## Chlamydomonas reinhardtii ycf78 Uncharacterized membrane protein ycf78

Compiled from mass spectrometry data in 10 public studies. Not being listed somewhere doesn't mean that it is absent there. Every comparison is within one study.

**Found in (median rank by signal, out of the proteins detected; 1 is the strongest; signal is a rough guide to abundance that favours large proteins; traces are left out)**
cultured cells [no. 580 of 2900 (8 studies, middle half 340 to 940)]

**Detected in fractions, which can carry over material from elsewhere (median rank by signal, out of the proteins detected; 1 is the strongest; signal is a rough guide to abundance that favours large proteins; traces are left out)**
cultured cells, membranes [no. 47 of 1800 (1 study)]
cultured cells, thylakoids [no. 270 of 2200 (1 study)]